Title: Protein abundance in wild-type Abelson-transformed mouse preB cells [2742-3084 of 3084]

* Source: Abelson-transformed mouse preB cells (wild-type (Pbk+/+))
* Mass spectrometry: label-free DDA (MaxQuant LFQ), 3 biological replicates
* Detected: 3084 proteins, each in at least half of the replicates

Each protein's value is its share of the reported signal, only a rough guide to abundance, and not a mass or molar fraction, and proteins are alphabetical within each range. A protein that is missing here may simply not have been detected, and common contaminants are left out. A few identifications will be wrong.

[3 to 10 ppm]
* Aasdhppt L-aminoadipate-semialdehyde dehydrogenase-phosphopantetheinyl transferase
* Abhd12 Lysophosphatidylserine lipase ABHD12
* Abi1 Abl interactor 1
* Abr Active breakpoint cluster region-related protein
* Acsf3 Malonate--CoA ligase ACSF3, mitochondrial
* Acsl5 Long-chain-fatty-acid--CoA ligase 5
* Adam17 Disintegrin and metalloproteinase domain-containing protein 17
* Ahsa2 Activator of 90 kDa heat shock protein ATPase homolog 2
* Ammecr1l AMMECR1-like protein
* Ankfy1 Rabankyrin-5
* Ankhd1 Ankyrin repeat and KH domain containing 1
* Ap3s1 AP-3 complex subunit sigma-1
* Araf/Raf1/Braf Serine/threonine-protein kinase A-Raf
* Arhgap18 Rho GTPase-activating protein 18
* Arl14ep ARL14 effector protein
* Arsb Arylsulfatase B
* Ate1 Arginyl-tRNA--protein transferase 1
* Atf7ip Activating transcription factor 7-interacting protein 1
* Atp11b Phospholipid-transporting ATPase IF
* Atpaf2 ATP synthase mitochondrial F1 complex assembly factor 2
* Bag2 BAG family molecular chaperone regulator 2
* Bcat2 Branched-chain-amino-acid aminotransferase, mitochondrial
* Bckdhb 2-oxoisovalerate dehydrogenase subunit beta, mitochondrial
* Cand2 Cullin-associated NEDD8-dissociated protein 2
* Capn7 Calpain-7
* Cbll1 E3 ubiquitin-protein ligase Hakai
* Cbx4 E3 SUMO-protein ligase CBX4
* Cc2d1b Coiled-coil and C2 domain-containing protein 1B
* Ccdc51 Mitochondrial potassium channel
* Ccdc93 Coiled-coil domain-containing protein 93
* Ccdc97 Coiled-coil domain-containing protein 97
* Ccnt1 Cyclin-T1
* Cd82 CD82 antigen
* Cdc20 Cell division cycle protein 20 homolog
* Cdc34 Ubiquitin-conjugating enzyme E2 R1
* Cdc45 Cell division control protein 45 homolog
* Cdca7 Cell division cycle-associated protein 7
* Cep55 Centrosomal protein of 55 kDa
* Chmp7 Charged multivesicular body protein 7
* Ciao2b Cytosolic iron-sulfur assembly component 2B
* Cib1 Calcium and integrin-binding protein 1
* Clasp2 CLIP-associating protein 2
* Cog2 Conserved oligomeric Golgi complex subunit 2
* Commd1 COMM domain-containing protein 1
* Commd6 COMM domain-containing protein 6
* Coq7 NADPH-dependent 3-demethoxyubiquinone 3-hydroxylase, mitochondrial
* Cpne3 Copine-3
* Cr1l Complement component receptor 1-like protein
* Crot Peroxisomal carnitine O-octanoyltransferase
* Csrp2 Cysteine and glycine-rich protein 2
* Ctc1 CST complex subunit CTC1
* Ctdspl2 CTD small phosphatase-like protein 2
* Ctss Cathepsin S
* Dbt Lipoamide acyltransferase component of branched-chain alpha-keto acid dehydrogenase complex, mitochondrial
* Dcaf7 DDB1- and CUL4-associated factor 7
* Dctn3 Dynactin subunit 3
* Dctn4 Dynactin subunit 4
* Dhcr7 7-dehydrocholesterol reductase
* Dhps Deoxyhypusine synthase
* Dhrs1 Dehydrogenase/reductase SDR family member 1
* Dna2 DNA replication ATP-dependent helicase/nuclease DNA2
* Dus3l tRNA-dihydrouridine(47) synthase [NAD(P)(+)]-like
* Dync1li2 Cytoplasmic dynein 1 light intermediate chain 2
* Eif2ak2 Interferon-induced, double-stranded RNA-activated protein kinase
* Eif4enif1 Eukaryotic translation initiation factor 4E transporter
* Ell RNA polymerase II elongation factor ELL
* Elp4 Elongator complex protein 4
* Elp6 Elongator complex protein 6
* Entpd5 Ectonucleoside triphosphate diphosphohydrolase 5
* Ep300 Histone acetyltransferase p300
* Ergic3 Endoplasmic reticulum-Golgi intermediate compartment protein 3
* Esyt2 Extended synaptotagmin-2
* Etnk1 Ethanolamine kinase 1
* Exoc4 Exocyst complex component 4
* Exoc7 Exocyst complex component 7
* Exoc8 Exocyst complex component 8
* Fadd FAS-associated death domain protein
* Fads2 Acyl-CoA 6-desaturase
* Fancd2 Fanconi anemia group D2 protein homolog
* Galnt1 Polypeptide N-acetylgalactosaminyltransferase 1
* Gbe1 1,4-alpha-glucan-branching enzyme
* Gcdh Glutaryl-CoA dehydrogenase, mitochondrial
* Gemin6 Gem-associated protein 6
* Gfm2 Ribosome-releasing factor 2, mitochondrial
* Git1 ARF GTPase-activating protein GIT1
* Gk Glycerol kinase
* Gnaq/Gna14/Gna11 Guanine nucleotide-binding protein G(q) subunit alpha
* Gnl1 Guanine nucleotide-binding protein-like 1
* Gnpat Dihydroxyacetone phosphate acyltransferase
* Gnpda1 Glucosamine-6-phosphate deaminase 1
* Gpalpp1 GPALPP motifs-containing protein 1
* Gpat3 Glycerol-3-phosphate acyltransferase 3
* Gpcpd1 Glycerophosphocholine phosphodiesterase GPCPD1
* Gramd4 GRAM domain-containing protein 4
* Gsk3a Glycogen synthase kinase-3 alpha
* Gstz1 Maleylacetoacetate isomerase
* H2-K1 H-2 class I histocompatibility antigen, K-B alpha chain
* Hadh Hydroxyacyl-coenzyme A dehydrogenase, mitochondrial
* Hars2 Histidine--tRNA ligase, mitochondrial
* Haus5 HAUS augmin-like complex subunit 5
* Hbs1l HBS1-like protein
* Hdgfl2 Hepatoma-derived growth factor-related protein 2
* Heatr5b HEAT repeat-containing protein 5B
* Hip1r Huntingtin-interacting protein 1-related protein
* Hk1 Hexokinase-1
* Hmgcl Hydroxymethylglutaryl-CoA lyase, mitochondrial
* Hsd17b7 3-keto-steroid reductase/17-beta-hydroxysteroid dehydrogenase 7
* Hspa13 Heat shock 70 kDa protein 13
* Htt Huntingtin
* Ifi203 Interferon-activable protein 203
* Ifi35 Interferon-induced 35 kDa protein homolog
* Ifrd2 Interferon-related developmental regulator 2
* Ikbkb Inhibitor of nuclear factor kappa-B kinase subunit beta
* Ilkap Integrin-linked kinase-associated serine/threonine phosphatase 2C
* Inpp5b Type II inositol 1,4,5-trisphosphate 5-phosphatase
* Inppl1 Phosphatidylinositol 3,4,5-trisphosphate 5-phosphatase 2
* Ints15 Integrator complex subunit 15
* Ints5 Integrator complex subunit 5
* Ipo8 Importin-8
* Irf3 Interferon regulatory factor 3
* Kctd1 BTB/POZ domain-containing protein KCTD1
* Kdm5c Lysine-specific demethylase 5C
* Keap1 Kelch-like ECH-associated protein 1
* Kif20b Kinesin-like protein KIF20B
* Knl1 Outer kinetochore KNL1 complex subunit KNL1
* Knop1 Lysine-rich nucleolar protein 1
* Kyat3 Kynurenine--oxoglutarate transaminase 3
* L2hgdh L-2-hydroxyglutarate dehydrogenase, mitochondrial
* Lcmt1 Leucine carboxyl methyltransferase 1
* Lias Lipoyl synthase, mitochondrial
* Lonp2 Lon protease homolog 2, peroxisomal
* Maip1 m-AAA protease-interacting protein 1, mitochondrial
* Mbnl1/Mbnl2 Muscleblind-like protein 1
* Mccc1 Methylcrotonoyl-CoA carboxylase subunit alpha, mitochondrial
* Mcfd2 Multiple coagulation factor deficiency protein 2 homolog
* Mdc1 Mediator of DNA damage checkpoint protein 1
* Meaf6 Chromatin modification-related protein MEAF6
* Med1 Mediator of RNA polymerase II transcription subunit 1
* Med10 Mediator of RNA polymerase II transcription subunit 10
* Med16 Mediator of RNA polymerase II transcription subunit 16
* Med17 Mediator of RNA polymerase II transcription subunit 17
* Med22 Mediator of RNA polymerase II transcription subunit 22
* Med23 Mediator of RNA polymerase II transcription subunit 23
* Mff Mitochondrial fission factor
* Mlh1 DNA mismatch repair protein Mlh1
* Mov10 Putative helicase MOV-10
* Mrpl45 Large ribosomal subunit protein mL45
* Mrpl49 Large ribosomal subunit protein mL49
* Msto1 Protein misato homolog 1
* Mtnd4 NADH-ubiquinone oxidoreductase chain 4
* Mtnd5 NADH-ubiquinone oxidoreductase chain 5
* Mtor Serine/threonine-protein kinase mTOR
* Myh10 Myosin-10
* Naxe NAD(P)H-hydrate epimerase
* Nbn Nibrin
* Ncaph2 Condensin-2 complex subunit H2
* Ncdn Neurochondrin
* Nck1 SH2/SH3 adapter protein Nck1
* Ncor1 Nuclear receptor corepressor 1
* Ndufaf3 NADH dehydrogenase [ubiquinone] 1 alpha subcomplex assembly factor 3
* Nek9 Serine/threonine-protein kinase Nek9
* Nfatc2ip NFATC2-interacting protein
* Nipsnap2 Protein NipSnap homolog 2
* Nkrf NF-kappa-B-repressing factor
* Nmi N-myc-interactor
* Noa1 Nitric oxide-associated protein 1
* Nrbp1 Nuclear receptor-binding protein
* Nsl1 Kinetochore-associated protein NSL1 homolog
* Nsmce3 Non-structural maintenance of chromosomes element 3 homolog
* Nsrp1 Nuclear speckle splicing regulatory protein 1
* Nt5c3b 7-methylguanosine phosphate-specific 5'-nucleotidase
* Orc2 Origin recognition complex subunit 2
* Orc3 Origin recognition complex subunit 3
* Orc5 Origin recognition complex subunit 5
* Os9 Protein OS-9
* Osbpl11 Oxysterol-binding protein-related protein 11
* Osbpl8 Oxysterol-binding protein-related protein 8
* Oxr1 Oxidation resistance protein 1
* Parp9 Protein mono-ADP-ribosyltransferase PARP9
* Pcyox1 Prenylcysteine oxidase 1
* Pcyox1l Prenylcysteine oxidase 1-like
* Pdcd4 Programmed cell death protein 4
* Pdcl Phosducin-like protein
* Pdk3 [Pyruvate dehydrogenase (acetyl-transferring)] kinase isozyme 3, mitochondrial
* Pdlim5 PDZ and LIM domain protein 5
* Pdxdc1 Pyridoxal-dependent decarboxylase domain-containing protein 1
* Pex14 Peroxisomal membrane protein PEX14
* Phax Phosphorylated adapter RNA export protein
* Phf3 PHD finger protein 3
* Phip PH-interacting protein
* Pi4ka Phosphatidylinositol 4-kinase alpha
* Pias2/Pias1 E3 SUMO-protein ligase PIAS2
* Pigk GPI-anchor transamidase
* Pik3c3 Phosphatidylinositol 3-kinase catalytic subunit type 3
* Pik3cg Phosphatidylinositol 4,5-bisphosphate 3-kinase catalytic subunit gamma isoform
* Pik3r1 Phosphatidylinositol 3-kinase regulatory subunit alpha
* Pla2g15 Lysosomal phospholipase A and acyltransferase
* Plcb3 1-phosphatidylinositol 4,5-bisphosphate phosphodiesterase beta-3
* Polb DNA polymerase beta
* Polr1e DNA-directed RNA polymerase I subunit RPA49
* Pom121 Nuclear envelope pore membrane protein POM 121
* Ppp1r21 Protein phosphatase 1 regulatory subunit 21
* Ppp2r5c Serine/threonine-protein phosphatase 2A 56 kDa regulatory subunit gamma isoform
* Prkd2/Prkd1 Serine/threonine-protein kinase D2
* Prpf39 Pre-mRNA-processing factor 39
* Ptges2 Prostaglandin E synthase 2
* Pttg1 Securin
* Rab3gap2 Rab3 GTPase-activating protein non-catalytic subunit
* Ralgps2 Ras-specific guanine nucleotide-releasing factor RalGPS2
* Ranbp9 Ran-binding protein 9
* Rap2c Ras-related protein Rap-2c
* Rcor2 REST corepressor 2
* Recql ATP-dependent DNA helicase Q1
* Riox1 Ribosomal oxygenase 1
* Rmdn3 Regulator of microtubule dynamics protein 3
* Rock2 Rho-associated protein kinase 2
* Rpap1 RNA polymerase II-associated protein 1
* Rpp38 Ribonuclease P protein subunit p38
* Rprd1a Regulation of nuclear pre-mRNA domain-containing protein 1A
* Rps6ka5 Ribosomal protein S6 kinase alpha-5
* Runx1 Runt-related transcription factor 1
* Sars2 Serine--tRNA ligase, mitochondrial
* Scpep1 Retinoid-inducible serine carboxypeptidase
* Scrn2 Secernin-2
* Selenot Thioredoxin reductase-like selenoprotein T
* Setd1a Histone-lysine N-methyltransferase SETD1A
* Sirt1 NAD-dependent protein deacetylase sirtuin-1
* Skp2 S-phase kinase-associated protein 2
* Slamf7 SLAM family member 7
* Slc4a7 Sodium bicarbonate cotransporter 3
* Slc7a1 High affinity cationic amino acid transporter 1
* Slc7a6os Probable RNA polymerase II nuclear localization protein SLC7A6OS
* Slfn9 Schlafen family member 9
* Slirp SRA stem-loop-interacting RNA-binding protein, mitochondrial
* Smarcal1 SWI/SNF-related matrix-associated actin-dependent regulator of chromatin subfamily A-like protein 1
* Smc5 Structural maintenance of chromosomes protein 5
* Smg9 Nonsense-mediated mRNA decay factor SMG9
* Snx27 Sorting nexin-27
* Sord Sorbitol dehydrogenase
* Spg21 Maspardin
* Spryd4 SPRY domain-containing protein 4
* Sptlc1 Serine palmitoyltransferase 1
* Srfbp1 Serum response factor-binding protein 1
* St3gal6 Type 2 lactosamine alpha-2,3-sialyltransferase
* Stat1 Signal transducer and activator of transcription 1
* Stat6 Signal transducer and transcription activator 6
* Stk3 Serine/threonine-protein kinase 3
* Stn1 CST complex subunit STN1
* Strip1 Striatin-interacting protein 1
* Sts Steryl-sulfatase
* Supt7l STAGA complex 65 subunit gamma
* Supv3l1 ATP-dependent RNA helicase SUPV3L1, mitochondrial
* Taf6 Transcription initiation factor TFIID subunit 6
* Taf9 Transcription initiation factor TFIID subunit 9
* Tamm41 Phosphatidate cytidylyltransferase, mitochondrial
* Tbc1d5 TBC1 domain family member 5
* Tbl1xr1 F-box-like/WD repeat-containing protein TBL1XR1
* Tbl2 Transducin beta-like protein 2
* Tent4b Terminal nucleotidyltransferase 4B
* Tfb1m Dimethyladenosine transferase 1, mitochondrial
* Tfdp1 Transcription factor Dp-1
* Tfeb Transcription factor EB
* Thada tRNA (32-2'-O)-methyltransferase regulator THADA
* Themis2 Protein THEMIS2
* Timm29 Mitochondrial import inner membrane translocase subunit Tim29
* Tmem214 Transmembrane protein 214
* Tmem30a Cell cycle control protein 50A
* Tmx4 Thioredoxin-related transmembrane protein 4
* Tnfaip8l2 Tumor necrosis factor alpha-induced protein 8-like protein 2
* Topbp1 DNA topoisomerase 2-binding protein 1
* Trappc11 Trafficking protein particle complex subunit 11
* Trim32 E3 ubiquitin-protein ligase TRIM32
* Trmt11 tRNA (guanine(10)-N(2))-methyltransferase TRMT11
* Tsg101 Tumor susceptibility gene 101 protein
* Tssc4 U5 small nuclear ribonucleoprotein TSSC4
* Tubg1/Tubg2 Tubulin gamma-1 chain
* Tubgcp2 Gamma-tubulin complex component 2
* Ubr2 E3 ubiquitin-protein ligase UBR2
* Uqcc1 Ubiquinol-cytochrome c reductase complex assembly factor 1
* Urb2 URB2 ribosome biogenesis 2 homolog (S. cerevisiae)
* Uri1 Unconventional prefoldin RPB5 interactor
* Usp24 Ubiquitin carboxyl-terminal hydrolase 24
* Usp34 Ubiquitin carboxyl-terminal hydrolase 34
* Usp45 Ubiquitin carboxyl-terminal hydrolase 45
* Utp6 U3 small nucleolar RNA-associated protein 6 homolog
* Uxt Protein UXT
* Virma Protein virilizer homolog
* Vps26c Vacuolar protein sorting-associated protein 26C
* Vps45 Vacuolar protein sorting-associated protein 45
* Vps4a Vacuolar protein sorting-associated protein 4A
* Vps51 Vacuolar protein sorting-associated protein 51 homolog
* Washc4 WASH complex subunit 4
* Wdr11 WD repeat-containing protein 11
* Wdr33 pre-mRNA 3' end processing protein WDR33
* Wdr37 WD repeat-containing protein 37
* Wdr6 tRNA (34-2'-O)-methyltransferase regulator WDR6
* Wdr70 WD repeat-containing protein 70
* Xpo6 Exportin-6
* Zc3h13 Zinc finger CCCH domain-containing protein 13
* Zc3hc1 Zinc finger C3HC-type protein 1
* Zeb2 Zinc finger E-box-binding homeobox 2
* Znf280c Zinc finger protein 280C
* Zyg11b Protein zyg-11 homolog B

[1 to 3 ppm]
* Akt1/Akt2 RAC-alpha serine/threonine-protein kinase
* Anxa2 Annexin A2
* Arid3b AT-rich interactive domain-containing protein 3B
* Atad5 ATPase family AAA domain-containing protein 5
* Cdkal1 Threonylcarbamoyladenosine tRNA methylthiotransferase
* Coasy Bifunctional coenzyme A synthase
* Cwf19l2 CWF19-like protein 2
* Dph1 2-(3-amino-3-carboxypropyl)histidine synthase subunit 1
* Dph5 Diphthine methyl ester synthase
* Fastkd2 FAST kinase domain-containing protein 2, mitochondrial
* Fdxr NADPH:adrenodoxin oxidoreductase, mitochondrial
* Fpgs Folylpolyglutamate synthase, mitochondrial
* Glmn Glomulin
* Gpsm1 G-protein-signaling modulator 1
* Grap2 GRB2-related adaptor protein 2
* Itgal Integrin alpha-L
* Krit1 Krev interaction trapped protein 1
* Lrrc41 Leucine-rich repeat-containing protein 41
* Map2k4 Dual specificity mitogen-activated protein kinase kinase 4
* Mrps21 Small ribosomal subunit protein bS21m
* Mtif2 Translation initiation factor IF-2, mitochondrial
* Nsmaf Protein FAN
* Padi2 Protein-arginine deiminase type-2
* Pex3 Peroxisomal biogenesis factor 3
* Pmf1 Polyamine-modulated factor 1
* Polr3b DNA-directed RNA polymerase III subunit RPC2
* Prkca Protein kinase C alpha type
* Ptpmt1 Phosphatidylglycerophosphatase and protein-tyrosine phosphatase 1
* Rps6kb2/Rps6kb1 Ribosomal protein S6 kinase beta-2
* Sbf1 Myotubularin-related protein 5
* Sec24a Protein transport protein Sec24A
* Slc20a1 Sodium-dependent phosphate transporter 1
* Stxbp3 Syntaxin-binding protein 3
* Tab1 TGF-beta-activated kinase 1 and MAP3K7-binding protein 1
* Tbc1d1 TBC1 domain family member 1
* Tbk1 Serine/threonine-protein kinase TBK1
* Tp53bp1 TP53-binding protein 1
* Usp8 Ubiquitin carboxyl-terminal hydrolase 8
* Vps33a Vacuolar protein sorting-associated protein 33A
* Zmym2 Zinc finger MYM-type protein 2